A0A8D0PG28 Large ribosomal subunit protein uL5 in Sus scrofa

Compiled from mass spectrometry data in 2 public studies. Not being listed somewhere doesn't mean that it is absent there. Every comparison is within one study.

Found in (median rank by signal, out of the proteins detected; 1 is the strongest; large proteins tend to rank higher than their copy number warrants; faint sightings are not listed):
- pituitary gland: #220 of 6400 (1 study)
- small intestine submucosa: #450 of 1300 (1 study)
- vocal fold: #750 of 1600 (1 study)